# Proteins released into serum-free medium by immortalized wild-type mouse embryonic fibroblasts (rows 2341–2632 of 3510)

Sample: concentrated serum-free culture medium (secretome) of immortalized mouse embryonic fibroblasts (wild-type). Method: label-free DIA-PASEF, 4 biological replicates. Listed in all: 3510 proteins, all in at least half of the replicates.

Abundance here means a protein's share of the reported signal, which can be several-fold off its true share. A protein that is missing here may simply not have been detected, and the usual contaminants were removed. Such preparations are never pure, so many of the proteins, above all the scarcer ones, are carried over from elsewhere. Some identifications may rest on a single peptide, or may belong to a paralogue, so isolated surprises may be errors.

Rank	Gene	Protein id	Protein	Abundance (ppm)	Detected in
2341	Parp3	Q3ULW8	Protein mono-ADP-ribosyltransferase PARP3	23	4/4
2342	Ppie	Q9QZH3	Peptidyl-prolyl cis-trans isomerase E	23	4/4
2343	SSU72	Q17QI2	RNA polymerase II subunit A C-terminal domain phosphatase SSU72	23	4/4
2344	Aox3	G3X982	Aldehyde oxidase 3	23	3/4
2345	Arf4	P61750	ADP-ribosylation factor 4	23	4/4
2346	Tbc1d22a	Q8R5A6	TBC1 domain family member 22A	23	4/4
2347	Chrd	Q9Z0E2	Chordin	23	4/4
2348	Txndc9	Q9CQ79	Thioredoxin domain-containing protein 9	23	4/4
2349	Cdc123	Q8CII2	Translation initiation factor eIF2 assembly protein	23	4/4
2350	Adk	P55264	Adenosine kinase	23	4/4
2351	Pxylp1	Q8BHA9	2-phosphoxylose phosphatase 1	23	4/4
2352	Rela	Q04207	Transcription factor p65	23	4/4
2353	Marcksl1	P28667	MARCKS-related protein	23	4/4
2354	Fkbp5	Q64378	Peptidyl-prolyl cis-trans isomerase FKBP5	23	4/4
2355	Zc3hc1	Q80YV2	Zinc finger C3HC-type protein 1	23	4/4
2356	Spr	Q64105	Sepiapterin reductase	23	4/4
2357	A4galt	Q67BJ4	Lactosylceramide 4-alpha-galactosyltransferase	23	4/4
2358	Rnf114	Q9ET26	E3 ubiquitin-protein ligase RNF114	23	4/4
2359	Nomo1	Q6GQT9	BOS complex subunit NOMO1	23	4/4
2360	Nudcd3	Q8R1N4	NudC domain-containing protein 3	23	4/4
2361	Oga	Q9EQQ9	Protein O-GlcNAcase	23	4/4
2362	Znf593	Q9DB42	Zinc finger protein 593	23	4/4
2363	Ddi2	A2ADY9	Protein DDI1 homolog 2	23	4/4
2364	Sirpa	P97797	Tyrosine-protein phosphatase non-receptor type substrate 1	23	3/4
2365	Anapc2	Q8BZQ7	Anaphase-promoting complex subunit 2	23	4/4
2366	Chchd5	Q9CQP3	Coiled-coil-helix-coiled-coil-helix domain-containing protein 5	23	4/4
2367	Sec16a	E9QAT4	Protein transport protein Sec16A	23	4/4
2368	Nfkb1	P25799	Nuclear factor NF-kappa-B p105 subunit	23	3/4
2369	RAE1	Q5E9A4	mRNA export factor	23	4/4
2370	Ndufb11	O09111	NADH dehydrogenase [ubiquinone] 1 beta subcomplex subunit 11, mitochondrial	23	4/4
2371	RBM22	Q3B7L8	Pre-mRNA-splicing factor RBM22	23	4/4
2372	Nhp2	Q9CRB2	H/ACA ribonucleoprotein complex subunit 2	23	4/4
2373	Sap30bp	Q02614	SAP30-binding protein	23	4/4
2374	Rai14	Q9EP71	Ankycorbin	23	4/4
2375	Prpsap1	Q9D0M1	Phosphoribosyl pyrophosphate synthase-associated protein 1	23	4/4
2376	Amacr	O09174	Alpha-methylacyl-CoA racemase	23	4/4
2377	Ciapin1	Q8WTY4	Anamorsin	23	4/4
2378	Hip1	Q8VD75	Huntingtin-interacting protein 1	23	4/4
2379	Dnaja1	P63037	DnaJ homolog subfamily A member 1	23	4/4
2380	Gar1	Q9CY66	H/ACA ribonucleoprotein complex subunit 1	23	4/4
2381	Hagh	Q99KB8	Hydroxyacylglutathione hydrolase, mitochondrial	23	4/4
2382	Ifrd1	P19182	Interferon-related developmental regulator 1	23	4/4
2383	Casp6	O08738	Caspase-6	23	4/4
2384	Hdgfl2	Q3UMU9	Hepatoma-derived growth factor-related protein 2	23	4/4
2385	Ik	Q9Z1M8	Protein Red	23	4/4
2386	Abcf2	Q99LE6	ATP-binding cassette sub-family F member 2	23	4/4
2387	Zfand6	Q9DCH6	AN1-type zinc finger protein 6	22	4/4
2388	Llph	Q9D945	Protein LLP homolog	22	4/4
2389	Xylt2	Q9EPL0	Xylosyltransferase 2	22	4/4
2390	Pcsk9	Q80W65	Proprotein convertase subtilisin/kexin type 9	22	4/4
2391	Acy3	Q91XE4	N-acyl-aromatic-L-amino acid amidohydrolase (carboxylate-forming)	22	4/4
2392	Large1	Q9Z1M7	Xylosyl- and glucuronyltransferase LARGE1	22	4/4
2393	Ttc39b	Q8BYY4	Tetratricopeptide repeat protein 39B	22	4/4
2394	Adam17	Q9Z0F8	Disintegrin and metalloproteinase domain-containing protein 17	22	4/4
2395	Exosc5	Q9CRA8	Exosome complex component RRP46	22	4/4
2396	Ggact	Q923B0	Gamma-glutamylaminecyclotransferase	22	4/4
2397	Akt1s1	Q9D1F4	Proline-rich AKT1 substrate 1	22	4/4
2398	Nanp	Q9CPT3	N-acylneuraminate-9-phosphatase	22	4/4
2399	Lyn	P25911	Tyrosine-protein kinase Lyn	22	3/4
2400	Spats2	Q8K1N4	Spermatogenesis-associated serine-rich protein 2	22	4/4
2401	Mrpl1	Q99N96	Large ribosomal subunit protein uL1m	22	3/4
2402	Thtpa	Q8JZL3	Thiamine-triphosphatase	22	3/4
2403	Camk1	Q91YS8	Calcium/calmodulin-dependent protein kinase type 1	22	4/4
2404	Cops7b	Q8BV13	COP9 signalosome complex subunit 7b	22	4/4
2405	Mmp13	P33435	Collagenase 3	22	4/4
2406	Zfr	O88532	Zinc finger RNA-binding protein	22	4/4
2407	Necap2	Q9D1J1	Adaptin ear-binding coat-associated protein 2	22	4/4
2408	Msh6	P54276	DNA mismatch repair protein Msh6	22	4/4
2409	Pkig	O70139	cAMP-dependent protein kinase inhibitor gamma	22	3/4
2410	Tcof1	O08784	Treacle protein	22	4/4
2411	Cap2	Q9CYT6	Adenylyl cyclase-associated protein 2	22	4/4
2412	H1-4	P43274	Histone H1.4	22	4/4
2413	Trim47	Q8C0E3	E3 ubiquitin-protein ligase TRIM47	22	4/4
2414	St6galnac2	P70277	Alpha-N-acetylgalactosaminide alpha-2,6-sialyltransferase 2	22	4/4
2415	Ktn1	Q61595	Kinectin	22	4/4
2416	Tacc3	Q9JJ11	Transforming acidic coiled-coil-containing protein 3	22	4/4
2417	Trmt61a	Q80XC2	tRNA (adenine(58)-N(1))-methyltransferase catalytic subunit TRMT61A	22	4/4
2418	RNPS1	A6QR16	RNA-binding protein with serine-rich domain 1	22	4/4
2419	ARPC1A	Q1JP79	Actin-related protein 2/3 complex subunit 1A	22	4/4
2420	SMARCB1	Q5BIN2	SWI/SNF-related matrix-associated actin-dependent regulator of chromatin subfamily B member 1	22	4/4
2421	Lrrc59	Q922Q8	Leucine-rich repeat-containing protein 59	22	4/4
2422	Spryd4	Q91WK1	SPRY domain-containing protein 4	22	4/4
2423	Ccdc50	Q810U5	Coiled-coil domain-containing protein 50	22	4/4
2424	Ube2b	P63147	Ubiquitin-conjugating enzyme E2 B	22	4/4
2425	Itgav	P43406	Integrin alpha-V	22	4/4
2426	Chmp5	Q9D7S9	Charged multivesicular body protein 5	22	4/4
2427	Ctso	Q8BM88	Cathepsin O	22	3/4
2428	Atf6b	O35451	Cyclic AMP-dependent transcription factor ATF-6 beta	22	4/4
2429	Gprc5a	Q8BHL4	Retinoic acid-induced protein 3	22	4/4
2430	Cwf19l1	Q8CI33	CWF19-like protein 1	22	4/4
2431	Sfr1	Q8BP27	Swi5-dependent recombination DNA repair protein 1 homolog	22	4/4
2432	Kntc1	Q8C3Y4	Kinetochore-associated protein 1	22	4/4
2433	Uba52	P62984	Ubiquitin-ribosomal protein eL40 fusion protein	22	4/4
2434	Trip6	Q9Z1Y4	Thyroid receptor-interacting protein 6	22	4/4
2435	Cox5b	P19536	Cytochrome c oxidase subunit 5B, mitochondrial	22	4/4
2436	Elp1	Q7TT37	Elongator complex protein 1	22	4/4
2437	Il6st	Q00560	Interleukin-6 receptor subunit beta	22	4/4
2438	Chm	Q9QXG2	Rab proteins geranylgeranyltransferase component A 1	22	4/4
2439	Acap2	Q6ZQK5	Arf-GAP with coiled-coil, ANK repeat and PH domain-containing protein 2	21	4/4
2440	Rrs1	Q9CYH6	Ribosome biogenesis regulatory protein homolog	21	4/4
2441	Gpatch11	Q3UFS4	G patch domain-containing protein 11	21	4/4
2442	Stau1	Q9Z108	Double-stranded RNA-binding protein Staufen homolog 1	21	4/4
2443	Rock1	P70335	Rho-associated protein kinase 1	21	4/4
2444	CNOT9	A7MB47	CCR4-NOT transcription complex subunit 9	21	4/4
2445	Gcn1	E9PVA8	Stalled ribosome sensor GCN1	21	4/4
2446	Tom1l2	Q5SRX1	TOM1-like protein 2	21	4/4
2447	Spin1	Q61142	Spindlin-1	21	4/4
2448	Nop2	Q922K7	28S rRNA (cytosine-C(5))-methyltransferase	21	4/4
2449	Pet117	P0DJF2	Protein PET117 homolog, mitochondrial	21	4/4
2450	Pkn2	Q8BWW9	Serine/threonine-protein kinase N2	21	4/4
2451	Ythdf3	Q8BYK6	YTH domain-containing family protein 3	21	4/4
2452	Paox	Q8C0L6	Peroxisomal N(1)-acetyl-spermine/spermidine oxidase	21	4/4
2453	Cpne1	Q8C166	Copine-1	21	4/4
2454	Rbm39	Q8VH51	RNA-binding protein 39	21	4/4
2455	Poldip2	Q91VA6	Polymerase delta-interacting protein 2	21	4/4
2456	Rock2	P70336	Rho-associated protein kinase 2	21	4/4
2457	CWC15	Q2KJD3	Spliceosome-associated protein CWC15 homolog	21	4/4
2458	Ccl5	P30882	C-C motif chemokine 5	21	4/4
2459	Lig1	P37913	DNA ligase 1	21	3/4
2460	Ncbp1	Q3UYV9	Nuclear cap-binding protein subunit 1	21	4/4
2461	Copz2	Q9JHH9	Coatomer subunit zeta-2	21	4/4
2462	Prss22	Q9ER10	Brain-specific serine protease 4	21	4/4
2463	B3gat3	P58158	Galactosylgalactosylxylosylprotein 3-beta-glucuronosyltransferase 3	21	4/4
2464	Polr2l	P62876	DNA-directed RNA polymerases I, II, and III subunit RPABC5	21	4/4
2465	Larp7	Q05CL8	La-related protein 7	21	4/4
2466	Shoc2	O88520	Leucine-rich repeat protein SHOC-2	21	4/4
2467	Srpk2	O54781	SRSF protein kinase 2	21	4/4
2468	Megf6	Q80V70	Multiple epidermal growth factor-like domains protein 6	21	4/4
2469	Mtmr2	Q9Z2D1	Phosphatidylinositol-3,5-bisphosphate 3-phosphatase MTMR2	21	4/4
2470	Lsm5	P62322	U6 snRNA-associated Sm-like protein LSm5	21	4/4
2471	Chid1	Q922Q9	Chitinase domain-containing protein 1	21	4/4
2472	Naaa	Q9D7V9	N-acylethanolamine-hydrolyzing acid amidase	21	4/4
2473	Fnbp1l	Q8K012	Formin-binding protein 1-like	21	4/4
2474	Cxcl5	P50228	C-X-C motif chemokine 5	21	4/4
2475	Dnm1	P39053	Dynamin-1	21	4/4
2476	Eps15	P42567	Epidermal growth factor receptor substrate 15	21	4/4
2477	Inf2	Q0GNC1	Inverted formin-2	21	4/4
2478	Bclaf1	Q8K019	Bcl-2-associated transcription factor 1	21	4/4
2479	Pde12	Q3TIU4	2',5'-phosphodiesterase 12	21	4/4
2480	Elmo2	Q8BHL5	Engulfment and cell motility protein 2	21	4/4
2481	Map1a	Q9QYR6	Microtubule-associated protein 1A	21	4/4
2482	Morf4l2	Q9R0Q4	Mortality factor 4-like protein 2	21	4/4
2483	Myo1e	E9Q634	Unconventional myosin-Ie	21	4/4
2484	Pspc1	Q8R326	Paraspeckle component 1	21	4/4
2485	Natd1	Q9DBW3	Protein NATD1	21	4/4
2486	Rabep1	O35551	Rab GTPase-binding effector protein 1	20	4/4
2487	Hmox2	O70252	Heme oxygenase 2	20	4/4
2488	Zfpl1	Q9DB43	Zinc finger protein-like 1	20	3/4
2489	Epn2	Q8CHU3	Epsin-2	20	4/4
2490	Psmf1	Q8BHL8	Proteasome inhibitor PI31 subunit	20	4/4
2491	Syf2	Q9D198	Pre-mRNA-splicing factor SYF2	20	4/4
2492	Ndufaf2	Q59J78	NADH dehydrogenase [ubiquinone] 1 alpha subcomplex assembly factor 2	20	4/4
2493	Smarca5	Q91ZW3	SWI/SNF-related matrix-associated actin-dependent regulator of chromatin subfamily A member 5	20	4/4
2494	CSNK1D	P35508	Casein kinase I isoform delta	20	4/4
2495	Bysl	O54825	Bystin	20	4/4
2496	Copg2	Q9QXK3	Coatomer subunit gamma-2	20	4/4
2497	Col14a1	Q80X19	Collagen alpha-1(XIV) chain	20	4/4
2498	Parp1	P11103	Poly [ADP-ribose] polymerase 1	20	4/4
2499	Ctnnbip1	Q9JJN6	Beta-catenin-interacting protein 1	20	4/4
2500	H1-3	P43277	Histone H1.3	20	2/4
2501	Kirrel1	Q80W68	Kin of IRRE-like protein 1	20	4/4
2502	Chd4	Q6PDQ2	Chromodomain-helicase-DNA-binding protein 4	20	4/4
2503	Gmppb	Q8BTZ7	Mannose-1-phosphate guanylyltransferase catalytic subunit beta	20	4/4
2504	Pla2g15	Q8VEB4	Lysosomal phospholipase A and acyltransferase	20	4/4
2505	Rab12	P35283	Ras-related protein Rab-12	20	4/4
2506	Cul2	Q9D4H8	Cullin-2	20	4/4
2507	Frg1	P97376	Protein FRG1	20	4/4
2508	Dnajb6	O54946	DnaJ homolog subfamily B member 6	20	3/4
2509	Bag1	Q60739	BAG family molecular chaperone regulator 1	20	4/4
2510	SUMO3	Q17QV3	Small ubiquitin-related modifier 3	20	4/4
2511	Tmem106b	Q80X71	Transmembrane protein 106B	20	4/4
2512	Polr2c	P97760	DNA-directed RNA polymerase II subunit RPB3	20	4/4
2513	Rgs10	Q9CQE5	Regulator of G-protein signaling 10	20	4/4
2514	Agfg1	Q8K2K6	Arf-GAP domain and FG repeat-containing protein 1	20	4/4
2515	Kremen1	Q99N43	Kremen protein 1	20	4/4
2516	Sema3f	O88632	Semaphorin-3F	20	4/4
2517	Pea15	Q62048	Astrocytic phosphoprotein PEA-15	20	4/4
2518	Nup43	P59235	Nucleoporin Nup43	20	4/4
2519	Dctn5	Q9QZB9	Dynactin subunit 5	20	4/4
2520	Ahcyl1	Q80SW1	S-adenosylhomocysteine hydrolase-like protein 1	20	4/4
2521	Stag2	O35638	Cohesin subunit SA-2	20	4/4
2522	Nt5c3b	Q3UFY7	7-methylguanosine phosphate-specific 5'-nucleotidase	20	4/4
2523	Snx7	Q9CY18	Sorting nexin-7	20	4/4
2524	Mrpl45	Q9D0Q7	Large ribosomal subunit protein mL45	20	4/4
2525	Vamp3	P63024	Vesicle-associated membrane protein 3	20	4/4
2526	Svep1	A2AVA0	Sushi, von Willebrand factor type A, EGF and pentraxin domain-containing protein 1	20	4/4
2527	Atg4b	Q8BGE6	Cysteine protease ATG4B	20	4/4
2528	Prune2	Q52KR3	Protein prune homolog 2	20	4/4
2529	PARN	P69341	Poly(A)-specific ribonuclease PARN	20	4/4
2530	Max	P28574	Protein max	20	4/4
2531	Get4	Q9D1H7	Golgi to ER traffic protein 4 homolog	20	4/4
2532	Arln	Q99M08	Sarcoplasmic/endoplasmic reticulum calcium ATPase regulator ARLN	20	4/4
2533	Ston1	Q8CDJ8	Stonin-1	20	4/4
2534	Csk	P41241	Tyrosine-protein kinase CSK	20	4/4
2535	Rpa3	Q9CQ71	Replication protein A 14 kDa subunit	20	4/4
2536	Kitlg	P20826	Kit ligand	19	4/4
2537	Rbm12	Q8R4X3	RNA-binding protein 12	19	4/4
2538	Igf2	P09535	Insulin-like growth factor 2	19	4/4
2539	Washc5	Q8C2E7	WASH complex subunit 5	19	4/4
2540	Cand2	Q6ZQ73	Cullin-associated NEDD8-dissociated protein 2	19	4/4
2541	LSM1	Q5E9Z8	U6 snRNA-associated Sm-like protein LSm1	19	4/4
2542	Thyn1	Q91YJ3	Thymocyte nuclear protein 1	19	4/4
2543	Hebp2	Q9WU63	Heme-binding protein 2	19	4/4
2544	Ift22	Q9DAI2	Intraflagellar transport protein 22 homolog	19	4/4
2545	Atg3	Q9CPX6	Ubiquitin-like-conjugating enzyme ATG3	19	4/4
2546	Msh2	P43247	DNA mismatch repair protein Msh2	19	4/4
2547	Elp6	Q8BK75	Elongator complex protein 6	19	2/4
2548	Ephb4	P54761	Ephrin type-B receptor 4	19	4/4
2549	Pcyt2	Q922E4	Ethanolamine-phosphate cytidylyltransferase	19	4/4
2550	Mthfd1	Q922D8	C-1-tetrahydrofolate synthase, cytoplasmic	19	4/4
2551	Gtf2a1	Q99PM3	Transcription initiation factor IIA subunit 1	19	4/4
2552	Commd3	Q63829	COMM domain-containing protein 3	19	4/4
2553	Znf830	Q8R1N0	Zinc finger protein 830	19	4/4
2554	Cetn2	Q9R1K9	Centrin-2	19	4/4
2555	Ubl4a	P21126	Ubiquitin-like protein 4A	19	4/4
2556	Rnf14	Q9JI90	E3 ubiquitin-protein ligase RNF14	19	4/4
2557	Guk1	Q64520	Guanylate kinase	19	4/4
2558	Psmg2	Q9EST4	Proteasome assembly chaperone 2	19	4/4
2559	Mon2	Q80TL7	Protein MON2 homolog	19	4/4
2560	Ccnh	Q61458	Cyclin-H	19	4/4
2561	BRCC3	A5PJP6	Lys-63-specific deubiquitinase BRCC36	19	4/4
2562	Commd2	Q8BXC6	COMM domain-containing protein 2	19	4/4
2563	Nme7	Q9QXL8	Nucleoside diphosphate kinase homolog 7	19	4/4
2564	Ankrd13a	Q80UP5	Ankyrin repeat domain-containing protein 13A	19	4/4
2565	Ppp2r1b	Q7TNP2	Serine/threonine-protein phosphatase 2A 65 kDa regulatory subunit A beta isoform	19	4/4
2566	Papola	Q61183	Poly(A) polymerase alpha	19	4/4
2567	Tns1	E9Q0S6	Tensin-1	19	4/4
2568	Prkar2b	P31324	cAMP-dependent protein kinase type II-beta regulatory subunit	19	4/4
2569	Yme1l1	O88967	ATP-dependent zinc metalloprotease YME1L1	19	4/4
2570	Cavin3	Q91VJ2	Caveolae-associated protein 3	19	4/4
2571	Apln	Q9R0R4	Apelin	19	4/4
2572	Lmcd1	Q8VEE1	LIM and cysteine-rich domains protein 1	19	4/4
2573	CHMP1B	Q5E994	Charged multivesicular body protein 1b	19	4/4
2574	Sh3d19	Q91X43	SH3 domain-containing protein 19	19	3/4
2575	Cdh17	Q9R100	Cadherin-17	19	4/4
2576	Cdkn2aipnl	Q9D211	CDKN2AIP N-terminal-like protein	19	4/4
2577	Ubxn7	Q6P5G6	UBX domain-containing protein 7	19	4/4
2578	Cul4a	Q3TCH7	Cullin-4A	19	4/4
2579	Asrgl1	Q8C0M9	Isoaspartyl peptidase/L-asparaginase	19	4/4
2580	Prpf39	Q8K2Z2	Pre-mRNA-processing factor 39	19	4/4
2581	Vps45	P97390	Vacuolar protein sorting-associated protein 45	19	4/4
2582	RBM5	Q1RMU5	RNA-binding protein 5	19	3/4
2583	Hexim1	Q8R409	Protein HEXIM1	19	4/4
2584	Arl2	Q9D0J4	ADP-ribosylation factor-like protein 2	19	4/4
2585	Gmpr2	Q99L27	GMP reductase 2	19	4/4
2586	Prune1	Q8BIW1	Exopolyphosphatase PRUNE1	19	4/4
2587	Gatd1	Q8BFQ8	Glutamine amidotransferase-like class 1 domain-containing protein 1	19	4/4
2588	Epm2aip1	Q8VEH5	EPM2A-interacting protein 1	19	4/4
2589	Rpf2	Q9JJ80	Ribosome production factor 2 homolog	19	4/4
2590	Pola1	P33609	DNA polymerase alpha catalytic subunit	19	4/4
2591	H1-1	P43275	Histone H1.1	19	4/4
2592	Nelfcd	Q922L6	Negative elongation factor D	18	3/4
2593	Gfer	P56213	FAD-linked sulfhydryl oxidase ALR	18	4/4
2594	Wdr55	Q9CX97	WD repeat-containing protein 55	18	4/4
2595	Selenom	Q8VHC3	Selenoprotein M	18	4/4
2596	Mta2	Q9R190	Metastasis-associated protein MTA2	18	4/4
2597	Flrt3	Q8BGT1	Leucine-rich repeat transmembrane protein FLRT3	18	4/4
2598	Stat6	P52633	Signal transducer and transcription activator 6	18	4/4
2599	Rbbp5	Q8BX09	Retinoblastoma-binding protein 5	18	4/4
2600	Nras/Hras	P08556	GTPase NRas	18	4/4
2601	Wdr26	Q8C6G8	WD repeat-containing protein 26	18	4/4
2602	Mapre3	Q6PER3	Microtubule-associated protein RP/EB family member 3	18	4/4
2603	Prrc2c	Q3TLH4	Protein PRRC2C	18	4/4
2604	Anks1a	P59672	Ankyrin repeat and SAM domain-containing protein 1A	18	3/4
2605	Xpnpep3	B7ZMP1	Xaa-Pro aminopeptidase 3	18	4/4
2606	Ubr1	O70481	E3 ubiquitin-protein ligase UBR1	18	4/4
2607	Bphl	Q8R164	Serine hydrolase BPHL	18	4/4
2608	Pak3	Q61036	Serine/threonine-protein kinase PAK 3	18	4/4
2609	Numa1	E9Q7G0	Nuclear mitotic apparatus protein 1	18	4/4
2610	Ttyh2	Q3TH73	Protein tweety homolog 2	18	3/4
2611	Ahctf1	Q8CJF7	Protein ELYS	18	4/4
2612	Hdac6	Q9Z2V5	Protein deacetylase HDAC6	18	4/4
2613	PAF1	Q2KJ14	RNA polymerase II-associated factor 1 homolog	18	4/4
2614	Iars2	Q8BIJ6	Isoleucine--tRNA ligase, mitochondrial	18	4/4
2615	Lipg	Q9WVG5	Endothelial lipase	18	4/4
2616	Rpa2	Q62193	Replication protein A 32 kDa subunit	18	4/4
2617	Ctdp1	Q7TSG2	RNA polymerase II subunit A C-terminal domain phosphatase	18	4/4
2618	Ptbp2	Q91Z31	Polypyrimidine tract-binding protein 2	18	4/4
2619	Srrt	Q99MR6	Serrate RNA effector molecule homolog	18	4/4
2620	RBMS1	Q3ZBP3	RNA-binding motif, single-stranded-interacting protein 1	18	3/4
2621	Sod3	O09164	Extracellular superoxide dismutase [Cu-Zn]	18	4/4
2622	Spg21	Q9CQC8	Maspardin	18	4/4
2623	Tab1	Q8CF89	TGF-beta-activated kinase 1 and MAP3K7-binding protein 1	18	4/4
2624	Abhd10	Q6PE15	Palmitoyl-protein thioesterase ABHD10, mitochondrial	18	4/4
2625	Ass1	P16460	Argininosuccinate synthase	18	4/4
2626	CSNK2B	P67868	Casein kinase II subunit beta	18	4/4
2627	Rtf1	A2AQ19	RNA polymerase-associated protein RTF1 homolog	18	4/4
2628	Uchl5	Q9WUP7	Ubiquitin carboxyl-terminal hydrolase isozyme L5	18	4/4
2629	Mogs	Q80UM7	Mannosyl-oligosaccharide glucosidase	18	4/4
2630	Hspbap1	Q8BK58	HSPB1-associated protein 1	18	4/4
2631	Pard6b/Pard6g/Pard6a	Q9JK83	Partitioning defective 6 homolog beta	18	2/4
2632	Snapin	Q9Z266	SNARE-associated protein Snapin	18	4/4